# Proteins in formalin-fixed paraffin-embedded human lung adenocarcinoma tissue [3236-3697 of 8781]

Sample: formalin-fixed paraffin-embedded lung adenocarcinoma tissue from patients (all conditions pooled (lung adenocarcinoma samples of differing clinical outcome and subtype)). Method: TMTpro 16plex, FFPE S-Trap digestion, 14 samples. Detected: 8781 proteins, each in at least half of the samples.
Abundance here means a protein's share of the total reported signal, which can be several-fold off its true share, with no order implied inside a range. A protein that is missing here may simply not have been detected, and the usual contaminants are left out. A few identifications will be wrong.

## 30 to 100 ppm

| symbol | protein id |
| --- | --- |
| AAMP | Q13685 |
| ABCB6 | Q9NP58 |
| ABCB7 | O75027 |
| ABCB8 | Q9NUT2 |
| ABI1 | Q8IZP0 |
| ABI3 | Q9P2A4 |
| ABLIM1 | O14639 |
| ACOT13 | Q9NPJ3 |
| ACOX3 | O15254 |
| ACP5 | P13686 |
| ACTN1 | P12814 |
| ADA | P00813 |
| ADA2 | Q9NZK5 |
| ADPGK | Q9BRR6 |
| AGPAT1 | Q99943 |
| AIFM2 | Q9BRQ8 |
| AKAP8 | O43823 |
| AKAP8L | Q9ULX6 |
| AKR1C2 | P52895 |
| AKT1 | P31749 |
| ALDH3B1 | P43353 |
| ALKBH5 | Q6P6C2 |
| ALOX5AP | P20292 |
| AMDHD2 | Q9Y303 |
| ANKRD44 | Q8N8A2 |
| ANKS1A | Q92625 |
| AP3S1 | Q92572 |
| APOL1 | O14791 |
| ARAF | P10398 |
| ARF6 | P62330 |
| ARHGAP35 | Q9NRY4 |
| ARHGAP5 | Q13017 |
| ARHGAP9 | Q9BRR9 |
| ARHGEF18 | Q6ZSZ5 |
| ARHGEF6 | Q15052 |
| ARIH1 | Q9Y4X5 |
| ARMC1 | Q9NVT9 |
| ARMT1 | Q9H993 |
| ASPN | Q9BXN1 |
| ATL1 | Q8WXF7 |
| ATP5F1E | P56381 |
| ATP6AP2 | O75787 |
| BABAM2 | Q9NXR7 |
| BCS1L | Q9Y276 |
| BNIP1 | Q12981 |
| BRCC3 | P46736 |
| BRD4 | O60885 |
| BYSL | Q13895 |
| C1QA | P02745 |
| C8orf82 | Q6P1X6 |
| CA13 | Q8N1Q1 |
| CAMK2G | Q13555 |
| CAVIN3 | Q969G5 |
| CBX8 | Q9HC52 |
| CCDC43 | Q96MW1 |
| CDC42BPA | Q5VT25 |
| CDIPT | O14735 |
| CDS2 | O95674 |
| CERS2 | Q96G23 |
| CETN2 | P41208 |
| CHAMP1 | Q96JM3 |
| CHCHD2 | Q9Y6H1 |
| CHD2 | O14647 |
| CHIT1 | Q13231 |
| CHP1 | Q99653 |
| CISD3 | P0C7P0 |
| CLCC1 | Q96S66 |
| CLCN7 | P51798 |
| CLDN3 | O15551 |
| CLEC3B | P05452 |
| CLIP2 | Q9UDT6 |
| CLMN | Q96JQ2 |
| CLTB | P09497 |
| CMA1 | P23946 |
| COG8 | Q96MW5 |
| COMMD5 | Q9GZQ3 |
| COPS7A | Q9UBW8 |
| COPS8 | Q99627 |
| CORO7 | P57737 |
| COX7A2L | O14548 |
| CRLF3 | Q8IUI8 |
| CRYBG1 | Q9Y4K1 |
| CSTF2 | P33240 |
| CTSL | P07711 |
| CUTA | O60888 |
| CXCL13 | O43927 |
| CYB5B | O43169 |
| CYGB | Q8WWM9 |
| CYP20A1 | Q6UW02 |
| CYP51A1 | Q16850 |
| DAG1 | Q14118 |
| DAP | P51397 |
| DCK | P27707 |
| DDR1 | Q08345 |
| DDX56 | Q9NY93 |
| DDX60 | Q8IY21 |
| DHRS1 | Q96LJ7 |
| DNAJB6 | O75190 |
| DNAJC2 | Q99543 |
| DNTTIP2 | Q5QJE6 |
| DPF2 | Q92785 |
| DYNLRB1 | Q9NP97 |
| DYNLT1 | P63172 |
| ECI2 | O75521 |
| EFL1 | Q7Z2Z2 |
| EHD3 | Q9NZN3 |
| EHMT2 | Q96KQ7 |
| EIF2D | P41214 |
| ELMO2 | Q96JJ3 |
| ELOA | Q14241 |
| EMC3 | Q9P0I2 |
| EMC4 | Q5J8M3 |
| EMILIN2 | Q9BXX0 |
| ENGASE | Q8NFI3 |
| ENTPD1 | P49961 |
| ENY2 | Q9NPA8 |
| EP400 | Q96L91 |
| EPDR1 | Q9UM22 |
| EPN1 | Q9Y6I3 |
| ESRP2 | Q9H6T0 |
| EXOC6 | Q8TAG9 |
| EXOC6B | Q9Y2D4 |
| EXOSC8 | Q96B26 |
| FAHD1 | Q6P587 |
| FAM114A2 | Q9NRY5 |
| FCHO2 | Q0JRZ9 |
| FDFT1 | P37268 |
| FGR | P09769 |
| FHIP2A | Q5W0V3 |
| FOCAD | Q5VW36 |
| FOXRED1 | Q96CU9 |
| FRYL | O94915 |
| FUNDC2 | Q9BWH2 |
| GABPA | Q06546 |
| GALC | P54803 |
| GCC1 | Q96CN9 |
| GCC2 | Q8IWJ2 |
| GHITM | Q9H3K2 |
| GIT1 | Q9Y2X7 |
| GLTP | Q9NZD2 |
| GNB4 | Q9HAV0 |
| GNL2 | Q13823 |
| GOLGA1 | Q92805 |
| GOLM2 | Q6P4E1 |
| GOLPH3L | Q9H4A5 |
| GOPC | Q9HD26 |
| GOSR2 | O14653 |
| GPC1 | P35052 |
| GPRC5A | Q8NFJ5 |
| GPX2 | P18283 |
| GPX7 | Q96SL4 |
| GPX8 | Q8TED1 |
| GSK3B | P49841 |
| GTPBP10 | A4D1E9 |
| GTPBP6 | O43824 |
| H1-1 | Q02539 |
| H2BC12 | O60814 |
| H2BC26 | Q8N257 |
| HAPLN1 | P10915 |
| HARS2 | P49590 |
| HCCS | P53701 |
| HDAC2 | Q92769 |
| HDAC6 | Q9UBN7 |
| HDHD3 | Q9BSH5 |
| HEATR3 | Q7Z4Q2 |
| HELZ2 | Q9BYK8 |
| HEXIM1 | O94992 |
| HLA-A | P04439 |
| HLA-DMB | P28068 |
| HLTF | Q14527 |
| HNRNPD | Q14103 |
| HOOK2 | Q96ED9 |
| HS2ST1 | Q7LGA3 |
| HTRA2 | O43464 |
| IFIT1 | P09914 |
| IFIT3 | O14879 |
| IGHV3-49 | A0A0A0MS15 |
| IGKV1-8 | A0A0C4DH67 |
| IGKV3D-20 | A0A0C4DH25 |
| IGLV1-47 | P01700 |
| IGLV3-10 | A0A075B6K4 |
| IGLV3-9 | A0A075B6K5 |
| IL18 | Q14116 |
| IMP4 | Q96G21 |
| INPP4A | Q96PE3 |
| INSR | P06213 |
| INTS7 | Q9NVH2 |
| IPO11 | Q9UI26 |
| IRF2BPL | Q9H1B7 |
| IRS2 | Q9Y4H2 |
| ITGB3 | P05106 |
| IVNS1ABP | Q9Y6Y0 |
| KANK2 | Q63ZY3 |
| KDSR | Q06136 |
| KHDRBS3 | O75525 |
| KIDINS220 | Q9ULH0 |
| KLC2 | Q9H0B6 |
| KPNA3 | O00505 |
| KPNA4 | O00629 |
| KYAT3 | Q6YP21 |
| LACTB | P83111 |
| LAMTOR1 | Q6IAA8 |
| LAMTOR2 | Q9Y2Q5 |
| LANCL2 | Q9NS86 |
| LARP4B | Q92615 |
| LAS1L | Q9Y4W2 |
| LGALS7 | P47929 |
| LMF2 | Q9BU23 |
| LOXL2 | Q9Y4K0 |
| LPIN2 | Q92539 |
| LRRC57 | Q8N9N7 |
| LSM3 | P62310 |
| LXN | Q9BS40 |
| LZTFL1 | Q9NQ48 |
| MAP2K4 | P45985 |
| MAPKAPK3 | Q16644 |
| MAPRE2 | Q15555 |
| MCAM | P43121 |
| MED14 | O60244 |
| MED23 | Q9ULK4 |
| METTL13 | Q8N6R0 |
| MFSD10 | Q14728 |
| MGAT2 | Q10469 |
| MLYCD | O95822 |
| MMAA | Q8IVH4 |
| MOB2 | Q70IA6 |
| MOCS3 | O95396 |
| MOG | Q16653 |
| MORC2 | Q9Y6X9 |
| MPI | P34949 |
| MPP1 | Q00013 |
| MRPL46 | Q9H2W6 |
| MRPL48 | Q96GC5 |
| MRPL57 | Q9BQC6 |
| MRPL58 | Q14197 |
| MRPS10 | P82664 |
| MRPS18A | Q9NVS2 |
| MRPS21 | P82921 |
| MRPS28 | Q9Y2Q9 |
| MSI2 | Q96DH6 |
| MSTO1 | Q9BUK6 |
| MTA1 | Q13330 |
| MTRES1 | Q9P0P8 |
| MTX2 | O75431 |
| MTX3 | Q5HYI7 |
| MYADM | Q96S97 |
| MYO5B | Q9ULV0 |
| NAAA | Q02083 |
| NADSYN1 | Q6IA69 |
| NBEA | Q8NFP9 |
| NCK2 | O43639 |
| NDRG2 | Q9UN36 |
| NDUFA12 | Q9UI09 |
| NDUFA4 | O00483 |
| NDUFAF2 | Q8N183 |
| NDUFAF7 | Q7L592 |
| NDUFB1 | O75438 |
| NDUFB6 | O95139 |
| NDUFS4 | O43181 |
| NDUFS7 | O75251 |
| NDUFS8 | O00217 |
| NDUFV3 | P56181 |
| NELFCD | Q8IXH7 |
| NHP2 | Q9NX24 |
| NIF3L1 | Q9GZT8 |
| NKRF | O15226 |
| NLRX1 | Q86UT6 |
| NME1 | P15531 |
| NMRAL1 | Q9HBL8 |
| NOL9 | Q5SY16 |
| NOP16 | Q9Y3C1 |
| NOP9 | Q86U38 |
| NPL | Q9BXD5 |
| NPNT | Q6UXI9 |
| NQO2 | P16083 |
| NRBP1 | Q9UHY1 |
| NUDCD2 | Q8WVJ2 |
| NUDT9 | Q9BW91 |
| NUP35 | Q8NFH5 |
| NUP43 | Q8NFH3 |
| OGFR | Q9NZT2 |
| OSBPL8 | Q9BZF1 |
| PAK4 | O96013 |
| PALM | O75781 |
| PARN | O95453 |
| PARP12 | Q9H0J9 |
| PARS2 | Q7L3T8 |
| PATL1 | Q86TB9 |
| PCID2 | Q5JVF3 |
| PELP1 | Q8IZL8 |
| PEX19 | P40855 |
| PHF3 | Q92576 |
| PHF6 | Q8IWS0 |
| PHRF1 | Q9P1Y6 |
| PIK3C3 | Q8NEB9 |
| PIK3R1 | P27986 |
| PIP4K2B | P78356 |
| PKN1 | Q16512 |
| PLEK | P08567 |
| PNKD | Q8N490 |
| PNO1 | Q9NRX1 |
| POGLUT1 | Q8NBL1 |
| POLR1B | Q9H9Y6 |
| POTEI | P0CG38 |
| PPAN | Q9NQ55 |
| PPIE | Q9UNP9 |
| PPOX | P50336 |
| PPP2CA | P67775 |
| PQBP1 | O60828 |
| PRKAR2B | P31323 |
| PRKCA | P17252 |
| PTBP3 | O95758 |
| PTGDS | P41222 |
| PTPN2 | P17706 |
| PTPRJ | Q12913 |
| PTRHD1 | Q6GMV3 |
| PUM3 | Q15397 |
| PWP1 | Q13610 |
| RAB23 | Q9ULC3 |
| RAB3D | O95716 |
| RAB43 | Q86YS6 |
| RAB4A | P20338 |
| RAB9A | P51151 |
| RAC1 | P63000 |
| RBBP6 | Q7Z6E9 |
| RBBP9 | O75884 |
| RBM34 | P42696 |
| RBM42 | Q9BTD8 |
| RBM45 | Q8IUH3 |
| RBM6 | P78332 |
| RBM8A | Q9Y5S9 |
| RCC1L | Q96I51 |
| RCSD1 | Q6JBY9 |
| REPS1 | Q96D71 |
| REXO2 | Q9Y3B8 |
| RGL2 | O15211 |
| RHOC | P08134 |
| RHOT2 | Q8IXI1 |
| RICTOR | Q6R327 |
| RIF1 | Q5UIP0 |
| RIOX1 | Q9H6W3 |
| RNF123 | Q5XPI4 |
| RPIA | P49247 |
| RPL7L1 | Q6DKI1 |
| RPLP1 | P05386 |
| RPP30 | P78346 |
| RPP38 | P78345 |
| RPS27 | P42677 |
| RPS6KA4 | O75676 |
| RRBP1 | Q9P2E9 |
| RRM2 | P31350 |
| RRM2B | Q7LG56 |
| RRP1B | Q14684 |
| SCAMP1 | O15126 |
| SCAMP2 | O15127 |
| SCLY | Q96I15 |
| SDCBP | O00560 |
| SDSL | Q96GA7 |
| SEPTIN1 | Q8WYJ6 |
| SEPTIN6 | Q14141 |
| SERPINB5 | P36952 |
| SF3B4 | Q15427 |
| SH3BP4 | Q9P0V3 |
| SLC12A7 | Q9Y666 |
| SLC27A1 | Q6PCB7 |
| SLC30A9 | Q6PML9 |
| SLC4A1AP | Q9BWU0 |
| SMAD4 | Q13485 |
| SMAP1 | Q8IYB5 |
| SMARCB1 | Q12824 |
| SMG1 | Q96Q15 |
| SNRPC | P09234 |
| SNX17 | Q15036 |
| SNX30 | Q5VWJ9 |
| SNX8 | Q9Y5X2 |
| SP100 | P23497 |
| SPARC | P09486 |
| SPRYD4 | Q8WW59 |
| SQSTM1 | Q13501 |
| SRC | P12931 |
| SREK1 | Q8WXA9 |
| SRPK2 | P78362 |
| STAG1 | Q8WVM7 |
| STAU2 | Q9NUL3 |
| STK3 | Q13188 |
| STRBP | Q96SI9 |
| STX11 | O75558 |
| STX1B | P61266 |
| STX4 | Q12846 |
| SUMO1 | P63165 |
| SURF1 | Q15526 |
| TACC2 | O95359 |
| TAF6 | P49848 |
| TANC1 | Q9C0D5 |
| TANC2 | Q9HCD6 |
| TASOR | Q9UK61 |
| TBC1D13 | Q9NVG8 |
| TBC1D17 | Q9HA65 |
| TBC1D23 | Q9NUY8 |
| TBC1D8B | Q0IIM8 |
| TC2N | Q8N9U0 |
| TDRKH | Q9Y2W6 |
| TEX264 | Q9Y6I9 |
| TMC4 | Q7Z404 |
| TMED1 | Q13445 |
| TMEM11 | P17152 |
| TMEM126A | Q9H061 |
| TMEM165 | Q9HC07 |
| TMEM63A | O94886 |
| TMEM87A | Q8NBN3 |
| TMOD2 | Q9NZR1 |
| TOMM5 | Q8N4H5 |
| TOR1AIP2 | Q8NFQ8 |
| TPD52L2 | O43399 |
| TRAM1 | Q15629 |
| TRAPPC1 | Q9Y5R8 |
| TRAPPC12 | Q8WVT3 |
| TRAPPC5 | Q8IUR0 |
| TRAPPC8 | Q9Y2L5 |
| TRIM72 | Q6ZMU5 |
| TRIO | O75962 |
| TRIR | Q9BQ61 |
| TRMT112 | Q9UI30 |
| TRMT2A | Q8IZ69 |
| TRMT5 | Q32P41 |
| TTC19 | Q6DKK2 |
| TTC23L | Q6PF05 |
| TTC38 | Q5R3I4 |
| TTC39C | Q8N584 |
| UBE2D1 | P51668 |
| UBQLN4 | Q9NRR5 |
| UBXN6 | Q9BZV1 |
| UFSP2 | Q9NUQ7 |
| UNC13B | O14795 |
| UQCRH | P07919 |
| USE1 | Q9NZ43 |
| USP19 | O94966 |
| UTP14A | Q9BVJ6 |
| UTP20 | O75691 |
| UTP4 | Q969X6 |
| VIRMA | Q69YN4 |
| VPS25 | Q9BRG1 |
| VPS26C | O14972 |
| VPS39 | Q96JC1 |
| WAPL | Q7Z5K2 |
| WBP2 | Q969T9 |
| WDR13 | Q9H1Z4 |
| WDR36 | Q8NI36 |
| WDR46 | O15213 |
| WDR7 | Q9Y4E6 |
| WDR70 | Q9NW82 |
| WIPI1 | Q5MNZ9 |
| XPR1 | Q9UBH6 |
| XRN1 | Q8IZH2 |
| YAP1 | P46937 |
| YES1 | P07947 |
| YY1 | P25490 |
| ZC3H14 | Q6PJT7 |
| ZNF207 | O43670 |
| ZNF512 | Q96ME7 |
| ZW10 | O43264 |
| ZZEF1 | O43149 |